== DNL-type domain-containing protein (At1g68730), Arabidopsis thaliana [AT1G68730] ==

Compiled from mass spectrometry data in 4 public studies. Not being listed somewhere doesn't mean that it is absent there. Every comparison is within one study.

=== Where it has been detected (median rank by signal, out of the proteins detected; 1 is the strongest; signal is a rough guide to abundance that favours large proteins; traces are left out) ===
  seedling | rank 3000 of 6100 (3 studies, 2500 to 3600)

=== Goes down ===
  Arabidopsis thaliana Col-0 plants; carbon starvation vs control with carbon: 1.8x (n=4)
  Arabidopsis thaliana Col-0 plants; nitrogen starvation vs control with nitrogen: 2.1x (n=4)
  Arabidopsis thaliana plants; nitrogen starvation vs control with nitrogen, in atg5 knockout: quantified only in atg5 control (n=4)
  Arabidopsis thaliana plants; nitrogen starvation vs control with nitrogen, in atg7 knockout: 2.2x (n=4)